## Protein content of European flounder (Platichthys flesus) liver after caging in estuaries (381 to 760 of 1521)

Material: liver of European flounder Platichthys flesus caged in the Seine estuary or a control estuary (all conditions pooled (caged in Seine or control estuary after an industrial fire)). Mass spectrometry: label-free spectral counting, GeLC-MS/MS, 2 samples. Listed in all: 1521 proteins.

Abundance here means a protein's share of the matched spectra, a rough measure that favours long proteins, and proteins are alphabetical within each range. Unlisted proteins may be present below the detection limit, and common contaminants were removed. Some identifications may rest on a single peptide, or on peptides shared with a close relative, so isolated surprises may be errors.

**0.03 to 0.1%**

| id | name |
| --- | --- |
| XP_019933563.1 | ribosome-binding protein 1-like, partial |
| XP_019933891.1 | glucose-6-phosphate isomerase-like |
| XP_019933904.1 | importin subunit beta-1-like, partial |
| XP_019934414.1 | 26S proteasome non-ATPase regulatory subunit 7 |
| XP_019934608.1 | very long-chain acyl-CoA synthetase-like |
| XP_019934702.1 | carboxypeptidase A1 |
| XP_019935014.1 | proteasome subunit alpha type-1 |
| XP_019935289.1 | fibronectin-like |
| XP_019935569.1 | pyruvate kinase PKM-like isoform X1 |
| XP_019935572.1 | trans-1,2-dihydrobenzene-1,2-diol dehydrogenase-like |
| XP_019935770.1 | plakophilin-3-like |
| XP_019935778.1 | ferritin, heavy subunit |
| XP_019935791.1 | cytochrome P450 1A1 |
| XP_019935939.1 | heterogeneous nuclear ribonucleoprotein A0-like |
| XP_019936190.1 | epidermal growth factor receptor substrate 15 |
| XP_019936217.1 | 7-alpha-hydroxycholest-4-en-3-one 12-alpha-hydroxylase-like |
| XP_019936277.1 | vesicle-trafficking protein SEC22b-B |
| XP_019936528.1 | plasminogen activator inhibitor 1 RNA-binding protein isoform X1 |
| XP_019936553.1 | cytochrome P450 2J5-like |
| XP_019936567.1 | lamin-B2 |
| XP_019936576.1 | fumarate hydratase, mitochondrial |
| XP_019936669.1 | phosphoribosylformylglycinamidine synthase |
| XP_019936784.1 | allantoinase, mitochondrial-like |
| XP_019936938.1 | prohibitin-2 isoform X1 |
| XP_019936982.1 | calreticulin-like |
| XP_019937514.1 | beta-hexosaminidase subunit beta isoform X1 |
| XP_019937600.1 | beta-centractin |
| XP_019937645.1 | NAD(P) transhydrogenase, mitochondrial-like |
| XP_019937878.1 | far upstream element-binding protein 3 isoform X1 |
| XP_019937947.1 | lysosome membrane protein 2-like isoform X1 |
| XP_019937995.1 | surfeit locus protein 4 |
| XP_019938003.1 | septin-6 isoform X1 |
| XP_019938193.1 | protein ERGIC-53 |
| XP_019938208.1 | developmentally-regulated GTP-binding protein 1 |
| XP_019938219.1 | delta-1-pyrroline-5-carboxylate synthase-like isoform X1 |
| XP_019938298.1 | NHP2-like protein 1 |
| XP_019938732.1 | protein phosphatase 1B-like isoform X1 |
| XP_019938784.1 | aconitate hydratase, mitochondrial |
| XP_019938906.1 | eukaryotic peptide chain release factor GTP-binding subunit ERF3A |
| XP_019939209.1 | sialic acid synthase-like |
| XP_019939230.1 | phosphomannomutase 2 isoform X1 |
| XP_019939330.1 | arsenite methyltransferase |
| XP_019939379.1 | ras GTPase-activating protein-binding protein 1 |
| XP_019939389.1 | eukaryotic peptide chain release factor subunit 1 |
| XP_019939635.1 | far upstream element-binding protein 2-like |
| XP_019939723.1 | LOW QUALITY PROTEIN: nodal modulator 1-like |
| XP_019939844.1 | protein transport protein Sec23B |
| XP_019940088.1 | heterogeneous nuclear ribonucleoprotein A0-like |
| XP_019940111.1 | ribose-phosphate pyrophosphokinase 1 isoform X1 |
| XP_019940701.1 | LOW QUALITY PROTEIN: MICOS complex subunit MIC60 |
| XP_019940804.1 | 60S ribosomal protein L13a isoform X1 |
| XP_019941093.1 | ester hydrolase C11orf54 homolog |
| XP_019941218.1 | pre-mRNA-processing factor 19 |
| XP_019941239.1 | tripartite motif-containing protein 16-like |
| XP_019941425.1 | hypoxia up-regulated protein 1 |
| XP_019941579.1 | serine/threonine-protein phosphatase 2A catalytic subunit alpha isoform |
| XP_019941850.1 | 26S proteasome non-ATPase regulatory subunit 6 |
| XP_019941872.1 | protein-glutamine gamma-glutamyltransferase 2-like |
| XP_019941947.1 | peptidyl-prolyl cis-trans isomerase FKBP11 |
| XP_019942056.1 | proteasome subunit alpha type-5 |
| XP_019942200.1 | eukaryotic translation initiation factor 4B isoform X1 |
| XP_019942235.1 | cell division control protein 42 homolog isoform X1 |
| XP_019942298.1 | ras-related protein rab7 |
| XP_019942385.1 | 40S ribosomal protein S26 |
| XP_019942426.1 | thioredoxin reductase 1, cytoplasmic-like |
| XP_019942427.1 | guanine nucleotide-binding protein G(i) subunit alpha-2 |
| XP_019942989.1 | thioredoxin domain-containing protein 5 |
| XP_019943007.1 | carboxypeptidase B |
| XP_019943081.1 | regulator of microtubule dynamics protein 1 |
| XP_019943192.1 | poly(U)-binding-splicing factor PUF60 isoform X1 |
| XP_019943270.1 | glycine--tRNA ligase |
| XP_019943594.1 | lysosomal acid phosphatase-like |
| XP_019943845.1 | heterogeneous nuclear ribonucleoprotein U-like protein 1 |
| XP_019944156.1 | 2-oxoisovalerate dehydrogenase subunit alpha, mitochondrial |
| XP_019944471.1 | chymotrypsin-like elastase family member 2A |
| XP_019944476.1 | E3 ubiquitin-protein ligase HUWE1 isoform X1 |
| XP_019944730.1 | inosine-5'-monophosphate dehydrogenase 2 isoform X1 |
| XP_019944735.1 | EF-hand domain-containing protein D2 |
| XP_019944758.1 | guanine nucleotide-binding protein G(I)/G(S)/G(T) subunit beta-1 |
| XP_019944888.1 | intermediate filament protein ON3-like |
| XP_019944952.1 | serine--tRNA ligase, cytoplasmic |
| XP_019945027.1 | selenide, water dikinase 1-like |
| XP_019945087.1 | UTP--glucose-1-phosphate uridylyltransferase |
| XP_019945380.1 | sorting nexin-4-like |
| XP_019945405.1 | 2-amino-3-carboxymuconate-6-semialdehyde decarboxylase isoform X1 |
| XP_019945470.1 | unconventional myosin-Ib isoform X1 |
| XP_019945518.1 | UDP-glucuronosyltransferase-like |
| XP_019945938.1 | asparagine synthetase [glutamine-hydrolyzing] isoform X2 |
| XP_019946232.1 | protein NDRG1 |
| XP_019946952.1 | glyceraldehyde-3-phosphate dehydrogenase 2 |
| XP_019947289.1 | band 4.1-like protein 2 isoform X1 |
| XP_019947337.1 | translocation protein SEC63 homolog |
| XP_019947391.1 | heat shock protein HSP 90-alpha 1 |
| XP_019947400.1 | pre-mRNA-processing factor 39 isoform X1 |
| XP_019947872.1 | 3-oxo-5-beta-steroid 4-dehydrogenase |
| XP_019947874.1 | ubiquitin-conjugating enzyme E2 N |
| XP_019948197.1 | pyruvate kinase PKM-like |
| XP_019948371.1 | transmembrane 9 superfamily member 3 |
| XP_019948382.1 | monoacylglycerol lipase ABHD12-like |
| XP_019948519.1 | probable 28S rRNA (cytosine(4447)-C(5))-methyltransferase |
| XP_019948688.1 | 60S ribosomal protein L18 |
| XP_019949478.1 | malectin |
| XP_019949586.1 | beta-ureidopropionase |
| XP_019949618.1 | annexin A1 |
| XP_019949773.1 | putative all-trans-retinol 13,14-reductase |
| XP_019949894.1 | ras-related protein Rab-5C |
| XP_019949896.1 | 60S ribosomal protein L19 isoform X1 |
| XP_019949975.1 | UNC93-like protein MFSD11 |
| XP_019950602.1 | alpha-2-macroglobulin-like isoform X1 |
| XP_019950625.1 | NADPH--cytochrome P450 reductase |
| XP_019950674.1 | huntingtin-interacting protein 1 isoform X1 |
| XP_019950786.1 | RAC-beta serine/threonine-protein kinase |
| XP_019951003.1 | fibrinogen alpha chain |
| XP_019951492.1 | cytochrome P450 3A40-like |
| XP_019951609.1 | prolow-density lipoprotein receptor-related protein 1 isoform X4 |
| XP_019951690.1 | glucose-6-phosphate 1-dehydrogenase isoform X1 |
| XP_019951704.1 | acyl-CoA desaturase-like |
| XP_019951879.1 | F-actin-capping protein subunit alpha-1-like |
| XP_019951916.1 | glutamine--tRNA ligase |
| XP_019951939.1 | erlin-1 |
| XP_019952236.1 | aflatoxin B1 aldehyde reductase member 4-like |
| XP_019952308.1 | poly(rC)-binding protein 2 isoform X1 |
| XP_019952389.1 | 40S ribosomal protein S10 |
| XP_019952513.1 | 40S ribosomal protein S23 |
| XP_019952707.1 | dipeptidyl peptidase 3 isoform X1 |
| XP_019952718.1 | high mobility group-T protein-like |
| XP_019952735.1 | septin-8-A |
| XP_019952778.1 | heat shock 70 kDa protein 4-like |
| XP_019953208.1 | serine/arginine-rich splicing factor 5 |
| XP_019953221.1 | 3'(2'),5'-bisphosphate nucleotidase 1 |
| XP_019953448.1 | UDP-glucose:glycoprotein glucosyltransferase 1 |
| XP_019953560.1 | solute carrier family 2, facilitated glucose transporter member 2 |
| XP_019953689.1 | LOW QUALITY PROTEIN: obg-like ATPase 1 |
| XP_019954246.1 | neuroblast differentiation-associated protein AHNAK, partial |
| XP_019954367.1 | importin-7 |
| XP_019954424.1 | 60S ribosomal protein L5-like |
| XP_019954502.1 | proteasome subunit alpha type-7-like |
| XP_019954774.1 | lysosome membrane protein 2-like isoform X1 |
| XP_019954811.1 | voltage-dependent anion-selective channel protein 2-like isoform X2 |
| XP_019954824.1 | fumarylacetoacetate hydrolase domain-containing protein 2-like isoform X1 |
| XP_019954860.1 | septin-2 |
| XP_019954919.1 | acetoacetyl-CoA synthetase |
| XP_019954962.1 | proteasome subunit alpha type-4 |
| XP_019955037.1 | fibrillin-1 |
| XP_019955182.1 | actin-related protein 3-like |
| XP_019955333.1 | 40S ribosomal protein S15 |
| XP_019955353.1 | deoxyribose-phosphate aldolase |
| XP_019955526.1 | phosphate carrier protein, mitochondrial isoform X1 |
| XP_019955826.1 | succinate--CoA ligase |
| XP_019955838.1 | ADP/ATP translocase 1 |
| XP_019955985.1 | pre-mRNA-splicing factor ATP-dependent RNA helicase DHX15 |
| XP_019956569.1 | alcohol dehydrogenase |
| XP_019956785.1 | acidic leucine-rich nuclear phosphoprotein 32 family member B isoform X1 |
| XP_019956859.1 | aminoacyl tRNA synthase complex-interacting multifunctional protein 1 |
| XP_019956972.1 | ATP-binding cassette sub-family D member 3 |
| XP_019957326.1 | cytochrome P450 2K1-like |
| XP_019957532.1 | ribonuclease UK114-like isoform X2 |
| XP_019957571.1 | cytosolic non-specific dipeptidase-like |
| XP_019957935.1 | tubulin beta-4B chain |
| XP_019958061.1 | 40S ribosomal protein S27 |
| XP_019958148.1 | elongation factor 1-delta-like isoform X1 |
| XP_019958271.1 | succinyl-CoA:3-ketoacid coenzyme A transferase 1, mitochondrial |
| XP_019958491.1 | reticulocalbin-3 isoform X1 |
| XP_019958782.1 | annexin A13-like isoform X1 |
| XP_019959036.1 | heterogeneous nuclear ribonucleoprotein K isoform X1 |
| XP_019959965.1 | serine/arginine-rich splicing factor 4-like isoform X1 |
| XP_019960060.1 | nucleolar protein 58 |
| XP_019960126.1 | dnaJ homolog subfamily B member 11 |
| XP_019960150.1 | splicing factor 3B subunit 3 |
| XP_019960187.1 | adenylate kinase 2, mitochondrial |
| XP_019960279.1 | citrate synthase, mitochondrial |
| XP_019960291.1 | crystallin J1A-like |
| XP_019960708.1 | signal transducer and activator of transcription 1-alpha/beta-like isoform X1 |
| XP_019960716.1 | splicing factor 3B subunit 1 isoform X1 |
| XP_019960923.1 | quinone oxidoreductase |
| XP_019961183.1 | B-cell receptor-associated protein 31 |
| XP_019961369.1 | 60S ribosomal protein L38 |
| XP_019961566.1 | alanine--tRNA ligase, cytoplasmic-like |
| XP_019962049.1 | cytochrome P450 4V2 |
| XP_019962064.1 | thromboxane-A synthase |
| XP_019962133.1 | CDK5 regulatory subunit-associated protein 3 |
| XP_019962226.1 | purine nucleoside phosphorylase-like |
| XP_019962233.1 | la-related protein 1B-like isoform X1 |
| XP_019962365.1 | phosphatidylinositol-binding clathrin assembly protein-like isoform X1 |
| XP_019962970.1 | tubulin alpha-1A chain-like |
| XP_019963204.1 | F-actin-capping protein subunit beta isoform X1 |
| XP_019963367.1 | myosin-9-like, partial |
| XP_019963410.1 | cytochrome P450 2K1-like |
| XP_019963651.1 | signal recognition particle 54 kDa protein |
| XP_019963791.1 | probable allantoicase |
| XP_019963799.1 | heterogeneous nuclear ribonucleoprotein A/B-like isoform X1 |
| XP_019963995.1 | heterogeneous nuclear ribonucleoprotein A/B isoform X1 |
| XP_019964058.1 | serine/arginine-rich splicing factor 3-like |
| XP_019964337.1 | thymidine phosphorylase, partial |
| XP_019964587.1 | 60S ribosomal protein L24 |
| XP_019964590.1 | protein SET |
| XP_019964599.1 | actin-related protein 2 |
| XP_019964718.1 | antithrombin-III |
| XP_019964870.1 | arginine--tRNA ligase, cytoplasmic |
| XP_019965084.1 | NADH-cytochrome b5 reductase 2-like |
| XP_019965220.1 | tyrosine aminotransferase |
| XP_019965267.1 | 60S ribosomal protein L37a |
| XP_019965324.1 | arginase, hepatic-like |
| XP_019965384.1 | formimidoyltransferase-cyclodeaminase-like |
| XP_019965445.1 | minor histocompatibility antigen H13 |
| XP_019965563.1 | ADP-ribosylation factor 1-like |
| XP_019965646.1 | spectrin beta chain, non-erythrocytic 1-like, partial |
| XP_019965767.1 | far upstream element-binding protein 3-like, partial |
| XP_019965773.1 | elongation factor 2 |
| XP_019965890.1 | ferritin, middle subunit |
| XP_019965938.1 | delta(3,5)-Delta(2,4)-dienoyl-CoA isomerase, mitochondrial, partial |
| XP_019965975.1 | eukaryotic translation initiation factor 5A-1-like |
| XP_019966168.1 | CAD protein, partial |
| XP_019966540.1 | cullin-associated NEDD8-dissociated protein 1 |
| XP_019966698.1 | proteasome subunit alpha type-3 |
| XP_019966699.1 | sorting nexin-6 |
| XP_019966717.1 | 26S proteasome non-ATPase regulatory subunit 13, partial |
| XP_019966731.1 | heterogeneous nuclear ribonucleoprotein Q |
| XP_019967394.1 | medium-chain specific acyl-CoA dehydrogenase, mitochondrial |
| XP_019967448.1 | actin-related protein 2/3 complex subunit 2 |
| XP_019967468.1 | spectrin beta chain, non-erythrocytic 1-like, partial |
| XP_019967638.1 | alanine--tRNA ligase, cytoplasmic-like |
| XP_019967815.1 | triokinase/FMN cyclase |
| XP_019967852.1 | hydroxymethylglutaryl-CoA synthase, cytoplasmic isoform X1 |
| XP_019967882.1 | peroxiredoxin-6-like |
| XP_019967927.1 | non-specific lipid-transfer protein |
| XP_019967947.1 | beta-enolase |
| XP_019968065.1 | fibrinogen beta chain |
| XP_019968067.1 | alanine aminotransferase 2-like |
| XP_019968106.1 | S-formylglutathione hydrolase |
| XP_019968127.1 | filamin-B-like |
| XP_019968224.1 | importin subunit beta-1, partial |
| XP_019968255.1 | spectrin alpha chain, non-erythrocytic 1-like |
| XP_019968284.1 | eukaryotic translation initiation factor 3 subunit F |
| XP_019968355.1 | T-complex protein 1 subunit beta-like, partial |
| XP_019968369.1 | ATP synthase subunit gamma, mitochondrial isoform X1 |
| XP_019968411.1 | creatine kinase B-type |
| XP_019969049.1 | glucose-6-phosphate isomerase-like, partial |
| XP_019969274.1 | cathepsin D-like |
| XP_019969304.1 | 60S ribosomal protein L35a, partial |
| XP_019969404.1 | transmembrane emp24 domain-containing protein 9-like |
| XP_019969583.1 | C-1-tetrahydrofolate synthase, cytoplasmic-like |
| XP_019969650.1 | uncharacterized protein LOC109648299 |

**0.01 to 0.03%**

| id | name |
| --- | --- |
| NP_037585.1 | cytochrome c oxidase subunit II (mitochondrion) |
| XP_019933725.1 | elongation factor 1-beta-like |
| XP_019933808.1 | spectrin alpha chain, non-erythrocytic 1-like, partial |
| XP_019933832.1 | 60S ribosomal protein L27a |
| XP_019934154.1 | Golgi apparatus protein 1-like |
| XP_019934545.1 | dnaJ homolog subfamily A member 2-like |
| XP_019934682.1 | calumenin |
| XP_019935630.1 | transmembrane 9 superfamily member 2-like isoform X2 |
| XP_019935708.1 | vacuolar protein sorting-associated protein 35 |
| XP_019935863.1 | LOW QUALITY PROTEIN: xaa-Pro dipeptidase |
| XP_019936100.1 | 60S ribosomal protein L36 |
| XP_019936426.1 | tropomyosin alpha-4 chain isoform X3 |
| XP_019936459.1 | nicalin isoform X1 |
| XP_019936740.1 | dimethylaniline monooxygenase |
| XP_019937240.1 | SEC14-like protein 2 isoform X1 |
| XP_019937550.1 | complement component C9 |
| XP_019938480.1 | RPE-retinal G protein-coupled receptor-like |
| XP_019938616.1 | voltage-dependent anion-selective channel protein 2-like |
| XP_019938716.1 | peroxisomal 2,4-dienoyl-CoA reductase isoform X1 |
| XP_019938806.1 | BRCA2 and CDKN1A-interacting protein |
| XP_019938850.1 | annexin A4-like |
| XP_019938965.1 | cAMP-dependent protein kinase type I-alpha regulatory subunit |
| XP_019939174.1 | cytochrome b-c1 complex subunit 2, mitochondrial isoform X1 |
| XP_019939466.1 | signal recognition particle subunit SRP68 |
| XP_019939732.1 | proteasome subunit beta type-3 |
| XP_019939847.1 | catenin delta-1-like isoform X1 |
| XP_019940057.1 | 26S proteasome non-ATPase regulatory subunit 12 |
| XP_019940249.1 | proteasome subunit alpha type-6-like |
| XP_019940492.1 | protein phosphatase 1A isoform X1 |
| XP_019940756.1 | dimethyladenosine transferase 1, mitochondrial |
| XP_019940984.1 | complement factor B-like |
| XP_019941208.1 | serine/arginine-rich splicing factor 1 |
| XP_019941369.1 | membrane-associated progesterone receptor component 1 |
| XP_019941703.1 | plastin-3-like |
| XP_019941733.1 | LOW QUALITY PROTEIN: long-chain-fatty-acid--CoA ligase 6 |
| XP_019941831.1 | guanine nucleotide-binding protein-like 3 |
| XP_019941845.1 | annexin A6 isoform X1 |
| XP_019942205.1 | keratin, type I cytoskeletal 18-like |
| XP_019942679.1 | keratin, type II cytoskeletal 8-like |
| XP_019943126.1 | carboxymethylenebutenolidase homolog |
| XP_019943455.1 | EH domain-containing protein 2 isoform X1 |
| XP_019943903.1 | signal recognition particle receptor subunit beta |
| XP_019943924.1 | 26S proteasome non-ATPase regulatory subunit 8 |
| XP_019944475.1 | ATP synthase F(0) complex subunit B1, mitochondrial |
| XP_019944627.1 | choline dehydrogenase, mitochondrial |
| XP_019944694.1 | nuclease-sensitive element-binding protein 1 isoform X5 |
| XP_019944736.1 | heat shock 70 kDa protein |
| XP_019945135.1 | ribulose-phosphate 3-epimerase |
| XP_019945229.1 | inorganic pyrophosphatase |
| XP_019945876.1 | fatty acid-binding protein, heart-like |
| XP_019945965.1 | programmed cell death 6-interacting protein |
| XP_019947301.1 | heterogeneous nuclear ribonucleoprotein U |
| XP_019947331.1 | ATP-dependent RNA helicase DDX1 |
| XP_019947438.1 | glutathione S-transferase A4-like |
| XP_019947462.1 | chloride intracellular channel protein 5-like |
| XP_019947507.1 | E3 UFM1-protein ligase 1 |
| XP_019948088.1 | FAD synthase |
| XP_019948502.1 | ubiquitin carboxyl-terminal hydrolase 5 isoform X1 |
| XP_019948931.1 | mannosyl-oligosaccharide 1,2-alpha-mannosidase IA-like isoform X1 |
| XP_019949774.1 | synaptic vesicle membrane protein VAT-1 homolog |
| XP_019950165.1 | glucosidase 2 subunit beta |
| XP_019950225.1 | tubulin beta-4B chain-like |
| XP_019950378.1 | small nuclear ribonucleoprotein Sm D2 isoform X1 |
| XP_019950617.1 | signal recognition particle receptor subunit alpha isoform X1 |
| XP_019950655.1 | eukaryotic translation initiation factor 4 gamma 1-like isoform X1 |
| XP_019950731.1 | translocon-associated protein subunit gamma |
| XP_019950885.1 | acetolactate synthase-like protein |
| XP_019951013.1 | ethanolamine-phosphate phospho-lyase isoform X1 |
| XP_019951094.1 | GMP reductase 2-like |
| XP_019951406.1 | poly(rC)-binding protein 2-like |
| XP_019951721.1 | cellular nucleic acid-binding protein isoform X1 |
| XP_019951786.1 | rho-related GTP-binding protein RhoA-C-like |
| XP_019952071.1 | 60S ribosomal protein L22-like |
| XP_019952221.1 | serine/threonine-protein phosphatase 4 regulatory subunit 1 |
| XP_019952223.1 | plasma membrane calcium-transporting ATPase 1-like isoform X1 |
| XP_019952609.1 | cell adhesion molecule 1-like |
| XP_019953039.1 | apolipoprotein B-100-like |
| XP_019953670.1 | dihydropyrimidinase-related protein 5 isoform X1 |
| XP_019953758.1 | plasma alpha-L-fucosidase |
| XP_019953781.1 | propionyl-CoA carboxylase beta chain, mitochondrial |
| XP_019953828.1 | peptidyl-prolyl cis-trans isomerase FKBP2 |
| XP_019953834.1 | guanidinoacetate N-methyltransferase |
| XP_019954187.1 | eukaryotic translation initiation factor 3 subunit M |
| XP_019954302.1 | AP-1 complex subunit gamma-1 isoform X1 |
| XP_019954330.1 | ubiquitin carboxyl-terminal hydrolase 10 isoform X1 |
| XP_019954855.1 | threonine--tRNA ligase, cytoplasmic |
| XP_019954879.1 | nitric oxide synthase, brain |
| XP_019955013.1 | GTP cyclohydrolase 1-like |
| XP_019955525.1 | sodium-coupled neutral amino acid transporter 4 |
| XP_019955815.1 | histone H2A.Z |
| XP_019956833.1 | general vesicular transport factor p115 isoform X3 |
| XP_019957723.1 | guanine nucleotide-binding protein G(o) subunit alpha isoform X1 |
| XP_019957761.1 | traB domain-containing protein isoform X1 |
| XP_019957767.1 | cytochrome P450 2B4-like isoform X1 |
| XP_019957883.1 | 60S ribosomal protein L35 |
| XP_019958043.1 | dolichyl-diphosphooligosaccharide--protein glycosyltransferase subunit STT3B |
| XP_019958532.1 | LOW QUALITY PROTEIN: cytosolic Fe-S cluster assembly factor NUBP1 |
| XP_019958691.1 | oxysterol-binding protein 1-like isoform X1 |
| XP_019958993.1 | septin-7 isoform X1 |
| XP_019959114.1 | propionyl-CoA carboxylase alpha chain, mitochondrial |
| XP_019959157.1 | eukaryotic translation initiation factor 4 gamma 1-like isoform X1 |
| XP_019959424.1 | importin-5 |
| XP_019959877.1 | laminin subunit alpha-3-like |
| XP_019959930.1 | epiplakin-like |
| XP_019960096.1 | palmitoyl-protein thioesterase 1 |
| XP_019960522.1 | glutaredoxin-3 |
| XP_019960730.1 | hemopexin-like |
| XP_019960737.1 | ATP-dependent RNA helicase DDX3X-like isoform X1 |
| XP_019960742.1 | ATP-dependent RNA helicase DDX3X-like isoform X6 |
| XP_019960812.1 | ankyrin-3-like |
| XP_019960910.1 | thioredoxin-like protein 1 |
| XP_019961228.1 | sulfotransferase 1C1-like |
| XP_019961254.1 | annexin A2-A-like |
| XP_019961491.1 | glycogen [starch] synthase, muscle-like |
| XP_019961695.1 | constitutive coactivator of PPAR-gamma-like protein 2 |
| XP_019962723.1 | ERO1-like protein beta isoform X1 |
| XP_019962875.1 | ELAV-like protein 1 |
| XP_019962931.1 | LOW QUALITY PROTEIN: thimet oligopeptidase-like |
| XP_019963864.1 | major vault protein-like |
| XP_019963970.1 | sideroflexin-2 |
| XP_019964410.1 | 2-oxoglutarate dehydrogenase, mitochondrial-like |
| XP_019964767.1 | long-chain specific acyl-CoA dehydrogenase, mitochondrial |
| XP_019964782.1 | 15-hydroxyprostaglandin dehydrogenase |
| XP_019964945.1 | sec1 family domain-containing protein 1 |
| XP_019965456.1 | Golgi apparatus protein 1-like, partial |
| XP_019965569.1 | KH domain-containing, RNA-binding, signal transduction-associated protein 1-like |
| XP_019965709.1 | amine oxidase [flavin-containing] |
| XP_019967292.1 | transducin beta-like protein 2 |
| XP_019967526.1 | 3-hydroxyacyl-CoA dehydrogenase type-2 |
| XP_019967915.1 | eukaryotic translation initiation factor 5B, partial |
| XP_019967920.1 | neuroblast differentiation-associated protein AHNAK-like, partial |
| XP_019967924.1 | UDP-N-acetylhexosamine pyrophosphorylase-like protein 1 |
| XP_019968230.1 | UV excision repair protein RAD23 homolog A-like |
| XP_019968297.1 | eukaryotic initiation factor 4A-III |
| XP_019968827.1 | 40S ribosomal protein S21 |
| XP_019969097.1 | talin-1-like, partial |
| XP_019969438.1 | hydroxymethylglutaryl-CoA synthase, cytoplasmic-like |